**Synemin (Synm), Mus musculus**

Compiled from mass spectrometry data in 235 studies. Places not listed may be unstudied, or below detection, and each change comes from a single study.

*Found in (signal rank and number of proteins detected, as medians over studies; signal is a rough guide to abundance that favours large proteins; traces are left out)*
• intestinal smooth muscle — rank 24 of 960 (1 study)
• lens fiber cells — rank 88 of 2300 (1 study)
• cecum — rank 130 of 4200 (1 study)
• colon — rank 140 of 3400 (11 studies, middle half 91 to 510)
• muscle — rank 140 of 3500 (2 studies, 130 to 150)
• diaphragm — rank 200 of 6100 (1 study)
• flexor digitorum brevis muscle — rank 100 of 1700 (1 study)
• large intestine — rank 260 of 7300 (1 study)
• forebrain — rank 280 of 7600 (1 study)
• colon (Mus musculus with Citrobacter rodentium) — rank 220 of 4700 (1 study)
• small intestine — rank 270 of 6000 (2 studies, 130 to 410)
• distal colon — rank 290 of 6000 (1 study)
• triceps brachii muscle — rank 180 of 2000 (1 study)
• extensor digitorum longus muscle — rank 260 of 3400 (2 studies, 90 to 440)
• rectus femoris muscle — rank 250 of 2700 (1 study)
• quadriceps muscle — rank 280 of 3100 (3 studies, 120 to 530)
• stomach — rank 480 of 7700 (3 studies, 290 to 630)
• ileum (Mus musculus with Schistosoma mansoni) — rank 200 of 1100 (1 study)
• gastrocnemius muscle — rank 330 of 2700 (7 studies, 74 to 480)
• superior mesenteric artery — rank 330 of 2400 (1 study)
• ileum — rank 260 of 1600 (3 studies, 240 to 760)
• sciatic nerve — rank 580 of 6400 (5 studies, 290 to 750)
• skeletal muscle fibers — rank 280 of 1500 (3 studies, 230 to 590)
• lens — rank 440 of 3100 (2 studies, 370 to 510)
• skeletal muscle — rank 450 of 3200 (16 studies, middle half 220 to 640)
• dorsal root ganglion — rank 760 of 7900 (3 studies, 250 to 1000)
• intestine — rank 700 of 6000 (4 studies, 100 to 1700)
• tibialis anterior muscle — rank 410 of 1900 (4 studies, 250 to 860)
• IMG microglial cells — rank 850 of 8300 (1 study)
• jejunum — rank 630 of 4500 (4 studies, 450 to 3000)
• aortic arch — rank 460 of 1900 (2 studies, 310 to 620)
• proximal colon — rank 810 of 5900 (1 study)
• soleus muscle — rank 550 of 2700 (9 studies, middle half 460 to 690)
• podocytes — rank 980 of 7400 (1 study)
• cecal submucosal edema — rank 530 of 2100 (1 study)
• muscle-tendon junction — rank 760 of 3400 (1 study)
• prostate — rank 740 of 3100 (2 studies, 720 to 750)
• middle cerebral artery — rank 450 of 1100 (1 study)
• brain endothelial cells — rank 770 of 3100 (7 studies, 240 to 1500)
• seminal vesicle — rank 350 of 560 (1 study)
• circle of Willis — rank 990 of 4000 (1 study)
• lung — rank 1200 of 5400 (18 studies, middle half 690 to 1600)
• tendon — rank 890 of 3000 (2 studies, 520 to 1300)
• ovary — rank 1500 of 6900 (2 studies, 750 to 2300)
• small mesenteric artery — rank 620 of 1100 (1 study)
• lung neutrophils — rank 1200 of 3800 (1 study)
• astrocytes — rank 1500 of 6200 (1 study)
• intestinal crypt (Paneth cell-enriched) — rank 620 of 1000 (1 study)
• fibroblasts — rank 1900 of 7900 (1 study)
• lung tumor — rank 1700 of 5500 (1 study)
• nucleus pulposus — rank 1500 of 4300 (1 study)
• aorta — rank 1400 of 4000 (4 studies, 1000 to 1800)
• sublingual gland — rank 1400 of 3900 (1 study)
• cerebral cortex — rank 2000 of 6600 (9 studies, middle half 1400 to 3700)
• subcutaneous adipose tissue — rank 1900 of 6200 (2 studies, 820 to 3000)
• cerebral microvessels — rank 1200 of 2300 (1 study)
• thoracic aorta — rank 2300 of 7900 (1 study)
• cortical GFP-negative cells — rank 1700 of 3900 (2 studies, 910 to 2400)
• hippocampus — rank 2000 of 5200 (9 studies, middle half 1200 to 2900)
• brown adipose tissue — rank 1900 of 4700 (7 studies, 1500 to 3300)
• subcutaneous white adipose tissue — rank 2200 of 6100 (3 studies, 450 to 2700)
• heart left ventricle — rank 2200 of 5100 (2 studies, 1300 to 3100)
• aortic root — rank 1600 of 2400 (1 study)
• visceral adipose tissue — rank 2500 of 6300 (2 studies, 1500 to 3500)
• submandibular gland — rank 2000 of 3900 (1 study)
• skin — rank 1600 of 2600 (1 study)
• naive CD4+ T cells — rank 2100 of 4200 (2 studies, 1400 to 2700)
• right atrium — rank 2500 of 5500 (2 studies, 2000 to 2900)
• cerebellum — rank 2700 of 6500 (2 studies, 1500 to 4000)
• gonadal adipose tissue — rank 2700 of 6400 (1 study)
• cortical thymic epithelial cells — rank 1900 of 2900 (1 study)
• olfactory bulb — rank 2100 of 3600 (1 study)
• fetal liver HSPCs — rank 2200 of 3800 (1 study)
• epididymal white adipose tissue — rank 2700 of 5500 (4 studies, 92 to 4100)
• embryonic fibroblasts — rank 3300 of 8200 (5 studies, 1500 to 5700)
• kidney glomerulus — rank 3500 of 8800 (1 study)
• Y1 cells — rank 2200 of 3400 (1 study)
• heart — rank 2600 of 4800 (12 studies, middle half 1600 to 3700)
• paw skin — rank 3200 of 6900 (2 studies, 3200 to 3300)
• retina — rank 2600 of 4500 (5 studies, 840 to 4000)
• brain — rank 3100 of 6100 (13 studies, middle half 1200 to 3600)
• left atrium — rank 2900 of 5300 (2 studies, 2800 to 3000)
• thalamus — rank 3800 of 8800 (1 study)
• spleen — rank 3600 of 7500 (5 studies, 1400 to 4800)
• prefrontal cortex — rank 3300 of 5700 (2 studies, 2900 to 3700)
• frontal cortex — rank 2900 of 4200 (1 study)
• testis — rank 4000 of 7800 (4 studies, 3200 to 4500)
• hypothalamus — rank 3900 of 6600 (4 studies, 220 to 4700)
• adipose tissue — rank 4000 of 6500 (1 study)
• gonadal white adipocytes — rank 4300 of 7600 (1 study)
• neural retina — rank 3700 of 5300 (1 study)
• pancreas — rank 4500 of 7900 (1 study)
• neuroblastoma tumor — rank 4600 of 8200 (2 studies, 4300 to 5000)
• forearm bone — rank 4100 of 6400 (1 study)
• NSC-34 cells — rank 4300 of 6300 (1 study)
• glomeruli — rank 5700 of 9700 (1 study)
• kidney — rank 6000 of 11000 (1 study)
• mammary xenograft tumor (Homo sapiens with Mus musculus) — rank 5300 of 8100 (1 study)

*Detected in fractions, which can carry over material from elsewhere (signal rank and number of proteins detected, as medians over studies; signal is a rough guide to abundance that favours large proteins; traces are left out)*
• urinary bladder, integral membranes — rank 13 of 1800 (1 study)
• prostate dorsolateral lobe, extracellular matrix — rank 20 of 1200 (1 study)
• triceps brachii muscle, soluble fraction — rank 45 of 720 (1 study)
• triceps brachii muscle, myofibrillar fraction — rank 49 of 460 (1 study)
• skeletal muscle, insoluble fraction — rank 100 of 1800 (1 study)
• lens, membranes — rank 60 of 330 (1 study)
• spinal cord, insoluble fraction — rank 220 of 3800 (1 study)
• lens, cytoskeleton — rank 51 of 200 (1 study)
• mesothelial cells, cytosol — rank 240 of 4200 (1 study)
• skeletal muscle, myofibrillar fraction — rank 170 of 1100 (1 study)
• lung, nuclear extract — rank 850 of 7400 (1 study)
• gastrocnemius muscle, soluble fraction — rank 740 of 4300 (1 study)
• skeletal muscle, cytosol — rank 430 of 1500 (1 study)
• brown adipose tissue, mitochondria — rank 810 of 4300 (1 study)
• tail tendon, soluble fraction — rank 640 of 2600 (1 study)
• small intestinal epithelial cells, membranes — rank 1700 of 6400 (1 study)
• liver, nuclear extract — rank 1800 of 6500 (1 study)

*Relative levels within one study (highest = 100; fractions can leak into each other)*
• right atrium 100, left atrium 78, left ventricle 13, right ventricle 11
• intestinal smooth muscle 100, intestinal crypt (Paneth cell-enriched) 3, intestinal villus 1
• skeletal muscle 100, muscle-tendon junction 71, tendon 41
• brain 100, kidney 44, liver 40
• skeletal muscle 100, large intestine 81, stomach 74, small intestine 35, down to kidney 2
• sciatic nerve 100, dorsal root ganglion 69, dorsal spinal cord 16, paw skin 10

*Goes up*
• DSS colitis day 80 vs healthy [decellularized extracellular matrix of colon from mice]: 1.9x (n=5)
• heterozygous Chchd10 mutant knock-in vs wild type [heart tissue of mice]: 1.5x (n=4)
• AAV wild-type Rbm20 vs PBS, in wild-type mice [hearts of mice]: 2.2x (n=4)
• Rbm20-R636Q homozygous (DCM) vs wild type, both given PBS [hearts of mice]: 1.6x (n=4)
• hepatocyte Tsc1 knockout vs wild type [livers of adult female mice after 24 h fasting]: 1.4x (n=4)
• hepatocyte Tsc1 knockout with RagA GTP vs wild type [livers of adult female mice after 24 h fasting]: 1.6x (n=4)
• cold (5 °C) vs thermoneutral (30 °C), 3 weeks [liver of male C57BL/6J mice]: 1.6x (n=8)
• tirapazamine-resistant subline (kept in 5 µM tirapazamine) vs parental line [mouse MH22a hepatoma cells]: 1.4x (n=3)
• cerulein-induced acute pancreatitis vs sham [pancreas of mice]: 1.6x (n=6)
• AdipoR1 knockout vs wild type [neural retina of mice]: quantified only in AdipoR1 KO retina (n=6)
• old vs young [back skin of mice]: 1.4x (n=4)

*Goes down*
• DSS colitis day 10 vs healthy [decellularized extracellular matrix of colon from mice]: 2.1x (n=5)
• COX10 knockout vs wild type [gastrocnemius muscle of adult male mice]: 4.1x (n=3)
• GLP-1RA/tesaglitazar conjugate vs vehicle [hypothalamus of male diet-induced obese C57BL/6J mice]: 2x (n=5)
• LPS plus insulin vs saline control [lung of adult male C57BL/6 mice]: 1.7x (n=3)
• bleomycin-induced fibrosis at day 28 vs healthy day 0 [lung tissue of mice]: 1.8x (n=4)
• bleomycin vs saline, in Vcan heterozygous mice [lung tissue of mice]: 4.6x (n=3)
• bleomycin (21 days) vs PBS, in wild type [lung of adult C57BL/6J mice]: 1.5x (n=3)
• 24 h 2D culture of primary hepatocytes vs whole liver [primary hepatocytes isolated from liver of adult male C57BL/6NTac mice and 2D-cultured vs liver of adult male C57BL/6NTac mice]: quantified only in Liver (n=8)
• 4 weeks vs 1 week of age [spleen of C57BL/6J mice]: 3.4x (n=10)

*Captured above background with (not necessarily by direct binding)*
• TH-Cre;Rosa26-TurboID biotinylated-protein pull-down vs wild-type without TurboID [streptavidin pull-downs from brainstem of adult mice]: quantified only in TurboID mice (n=3)
• PSD95 intrabody-TurboID vs control TurboID, AppNL-G-F mice, 1 month [biotinylated proteins captured from hippocampal CA1 pyramidal neurons of mice]: quantified only in APP 1m PSD95 (n=4)
• Advillin-Cre TurboID vs Cre-negative control, both given biotin water [streptavidin pull-downs from plantar paw skin of adult mice fed biotin water]: 2.2x (n=9)

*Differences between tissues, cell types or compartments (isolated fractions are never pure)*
• brain capillary fraction vs whole brain lysate [Mus musculus]: quantified only in brain capillaries (n=4)
• isolated brain endothelial cells vs full brain tissue [Mus musculus]: 600x higher (n=4)
• GFP-positive interneurons vs GFP-negative cells, both sham [Mus musculus]: 1.8x lower (n=6)
• distal vs proximal colon epithelium [Mus musculus]: 2.2x higher (n=4)
• dorsal spinal cord vs dorsal root ganglia [Mus musculus]: 4.4x lower (n=6)
• crypt region (Paneth cell-enriched) vs smooth muscle [laser-capture microdissected regions of mouse small intestine]: 35x lower (n=3)
• kidney vs brain [Mus musculus]: 2.3x lower (n=2)
• left atrium vs left ventricle [heart tissue of mice]: 6x higher (n=3)
• liver vs brain [Mus musculus]: 2.5x lower (n=2)
• lung vs liver, ZT7 [Mus musculus nuclear extract]: 20x higher (n=3)
• lung vs liver, ZT10 [Mus musculus nuclear extract]: 8.8x higher (n=3)
• right atrium vs right ventricle [heart tissue of mice]: 9x higher (n=3)
• type IIb vs type I fibers [myosin-heavy-chain-immunolabeled, laser-microdissected skeletal muscle fibers from soleus and tibialis anterior of wild-type mice]: 3x higher (n=15)
• type IIx vs type I fibers [myosin-heavy-chain-immunolabeled, laser-microdissected skeletal muscle fibers from soleus and tibialis anterior of wild-type mice]: 2x higher (n=13)
• epithelial cell-enriched fraction vs whole jejunum tissue [Mus musculus]: 2.8x lower (n=9)
• tendon vs central muscle [soleus muscle of mice, dissected into parts]: 2.4x lower (n=4)
• tendon vs muscle-tendon junction [soleus muscle of mice, dissected into parts]: 1.8x lower (n=4)

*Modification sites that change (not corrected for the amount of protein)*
• S1043 phosphorylation (Q70IV5): TNF vs untreated, both insulin-stimulated [mouse 3T3-L1 adipocytes differentiated in culture]: 2.9x higher (n=4)
• S1043 phosphorylation (Q70IV5): pilocarpine-induced status epilepticus vs mock treatment, both 4 h after, diazepam given to both [hippocampus of adult male C57BL/6N mice]: 1.5x higher (n=4)
• S1043 phosphorylation (Q70IV5): pilocarpine-induced status epilepticus vs mock treatment, both 24 h after, diazepam given to both [hippocampus of adult male C57BL/6N mice]: 1.6x higher (n=4)
• S1044 phosphorylation (Q70IV5): dexamethasone vs untreated, both insulin-stimulated [mouse 3T3-L1 adipocytes differentiated in culture]: 10x higher (n=4)
• S1044 phosphorylation (Q70IV5): TNF vs untreated, both insulin-stimulated [mouse 3T3-L1 adipocytes differentiated in culture]: 3.4x higher (n=4)
• S1044 phosphorylation (Q70IV5): dexamethasone vs untreated, both unstimulated [mouse 3T3-L1 adipocytes differentiated in culture]: 11x higher (n=4)
• S1044 phosphorylation (Q70IV5): TNF vs untreated, both unstimulated [mouse 3T3-L1 adipocytes differentiated in culture]: 3.1x higher (n=4)
• S1049 phosphorylation (Q70IV5): chronic insulin vs untreated, both insulin-stimulated [mouse 3T3-L1 adipocytes differentiated in culture]: 3x higher (n=4)
• S1049 phosphorylation (Q70IV5): dexamethasone vs untreated, both insulin-stimulated [mouse 3T3-L1 adipocytes differentiated in culture]: 6.9x higher (n=4)
• S1049 phosphorylation (Q70IV5): TNF vs untreated, both insulin-stimulated [mouse 3T3-L1 adipocytes differentiated in culture]: 3.4x higher (n=4)
• S1049 phosphorylation (Q70IV5): dexamethasone vs untreated, both unstimulated [mouse 3T3-L1 adipocytes differentiated in culture]: 4.8x higher (n=4)
• S1049 phosphorylation (Q70IV5): HBSS starvation (1 h) vs fed DMEM, in ULK1-re-expressing cells [ULK1/ULK2 double knockout mouse embryonic fibroblasts]: 1.8x lower (n=5)
• S1049 phosphorylation (Q70IV5): pilocarpine-induced status epilepticus vs mock treatment, both 4 h after, diazepam given to both [hippocampus of adult male C57BL/6N mice]: 1.5x higher (n=4)
• S1049 phosphorylation (Q70IV5): pilocarpine-induced status epilepticus vs mock treatment, both 24 h after, diazepam given to both [hippocampus of adult male C57BL/6N mice]: 1.7x higher (n=4)
• S1075 phosphorylation (Q70IV5): dexamethasone vs untreated, both insulin-stimulated [mouse 3T3-L1 adipocytes differentiated in culture]: 13x higher (n=4)
• S1075 phosphorylation (Q70IV5): TNF vs untreated, both insulin-stimulated [mouse 3T3-L1 adipocytes differentiated in culture]: 3.8x higher (n=4)
• S1075 phosphorylation (Q70IV5): dexamethasone vs untreated, both unstimulated [mouse 3T3-L1 adipocytes differentiated in culture]: 9.6x higher (n=4)
• S1075 phosphorylation (Q70IV5): TNF vs untreated, both unstimulated [mouse 3T3-L1 adipocytes differentiated in culture]: 3.4x higher (n=4)
• S1075+S1087 phosphorylation (Q70IV5): TrkC D240A;D242A knock-in vs wild type [cortex of 4-6 week-old mice]: 1.3x lower (n=4)
• S1087 phosphorylation (Q70IV5): dexamethasone vs untreated, both insulin-stimulated [mouse 3T3-L1 adipocytes differentiated in culture]: 9.4x higher (n=4)
• S1087 phosphorylation (Q70IV5): TNF vs untreated, both insulin-stimulated [mouse 3T3-L1 adipocytes differentiated in culture]: 2.6x higher (n=4)
• S1087 phosphorylation (Q70IV5): dexamethasone vs untreated, both unstimulated [mouse 3T3-L1 adipocytes differentiated in culture]: 9.3x higher (n=4)
• S1087 phosphorylation (Q70IV5): TNF vs untreated, both unstimulated [mouse 3T3-L1 adipocytes differentiated in culture]: 2.9x higher (n=4)
• S1087 phosphorylation (Q70IV5): HBSS starvation (1 h) vs fed DMEM, in ULK1-re-expressing cells [ULK1/ULK2 double knockout mouse embryonic fibroblasts]: 1.9x lower (n=5)
• S1087 phosphorylation (Q70IV5): pilocarpine-induced status epilepticus vs mock treatment, both 4 h after, diazepam given to both [hippocampus of adult male C57BL/6N mice]: 1.5x higher (n=4)
• S1087 phosphorylation (Q70IV5): pilocarpine-induced status epilepticus vs mock treatment, both 24 h after, diazepam given to both [hippocampus of adult male C57BL/6N mice]: 1.5x higher (n=4)
• S1371 phosphorylation (Q70IV5): dexamethasone vs untreated, both insulin-stimulated [mouse 3T3-L1 adipocytes differentiated in culture]: 70x higher (n=4)
• S1371 phosphorylation (Q70IV5): TNF vs untreated, both insulin-stimulated [mouse 3T3-L1 adipocytes differentiated in culture]: 13x higher (n=4)
• S1371 phosphorylation (Q70IV5): antimycin A vs untreated, both insulin-stimulated [mouse 3T3-L1 adipocytes differentiated in culture]: 5.5x higher (n=4)
• S1371 phosphorylation (Q70IV5): dexamethasone vs untreated, both unstimulated [mouse 3T3-L1 adipocytes differentiated in culture]: 18x higher (n=4)
• S1371 phosphorylation (Q70IV5): HBSS starvation (1 h) vs fed DMEM, in ULK1-re-expressing cells [ULK1/ULK2 double knockout mouse embryonic fibroblasts]: 1.6x lower (n=5)
• S1496 phosphorylation (Q70IV5): dexamethasone vs untreated, both insulin-stimulated [mouse 3T3-L1 adipocytes differentiated in culture]: 2.9x higher (n=4)
• S1502 phosphorylation (Q70IV5): dexamethasone vs untreated, both insulin-stimulated [mouse 3T3-L1 adipocytes differentiated in culture]: 7.8x higher (n=4)
• S1502 phosphorylation (Q70IV5): HBSS starvation (1 h) vs fed DMEM, in ULK1-re-expressing cells [ULK1/ULK2 double knockout mouse embryonic fibroblasts]: 2.3x lower (n=5)
• S1502 phosphorylation (Q70IV5): pilocarpine-induced status epilepticus vs mock treatment, both 4 h after, diazepam given to both [hippocampus of adult male C57BL/6N mice]: 1.6x higher (n=4)
• S172 phosphorylation (Q70IV5): HBSS starvation (1 h) vs fed DMEM, in ULK1-re-expressing cells [ULK1/ULK2 double knockout mouse embryonic fibroblasts]: 1.8x lower (n=5)
• S599 phosphorylation (Q70IV5): insulin (100 nM, 10 min) vs no insulin, in control cells [mouse 3T3-L1 adipocytes differentiated in culture]: 2.2x higher (n=6)
• S599 phosphorylation (Q70IV5): insulin (100 nM, 10 min) vs no insulin, in dexamethasone-treated cells [mouse 3T3-L1 adipocytes differentiated in culture]: 3.1x higher (n=4)
• S599 phosphorylation (Q70IV5): dexamethasone vs untreated, both insulin-stimulated [mouse 3T3-L1 adipocytes differentiated in culture]: 18x higher (n=4)
• S599 phosphorylation (Q70IV5): TNF vs untreated, both insulin-stimulated [mouse 3T3-L1 adipocytes differentiated in culture]: 2.7x higher (n=4); this study has 2 more such comparisons
• S599 phosphorylation (Q70IV5): HBSS starvation (1 h) vs fed DMEM, in ULK1-re-expressing cells [ULK1/ULK2 double knockout mouse embryonic fibroblasts]: 2x lower (n=5)
• S655 phosphorylation (Q70IV5): dexamethasone vs untreated, both unstimulated [mouse 3T3-L1 adipocytes differentiated in culture]: 8.9x higher (n=4)
• S655 phosphorylation (Q70IV5): HBSS starvation (1 h) vs fed DMEM, in ULK1-re-expressing cells [ULK1/ULK2 double knockout mouse embryonic fibroblasts]: 1.7x lower (n=5)
• S778 phosphorylation (Q70IV5): dexamethasone vs untreated, both insulin-stimulated [mouse 3T3-L1 adipocytes differentiated in culture]: 7.5x higher (n=4)
• S780 phosphorylation (Q70IV5): dexamethasone vs untreated, both insulin-stimulated [mouse 3T3-L1 adipocytes differentiated in culture]: 7.6x higher (n=4)
• S780 phosphorylation (Q70IV5): TNF vs untreated, both insulin-stimulated [mouse 3T3-L1 adipocytes differentiated in culture]: 2x higher (n=4)
• S780 phosphorylation (Q70IV5): dexamethasone vs untreated, both unstimulated [mouse 3T3-L1 adipocytes differentiated in culture]: 4.6x higher (n=4)
• T430 phosphorylation (Q70IV5): HBSS starvation (1 h) vs fed DMEM, in ULK1-re-expressing cells [ULK1/ULK2 double knockout mouse embryonic fibroblasts]: 1.7x lower (n=5)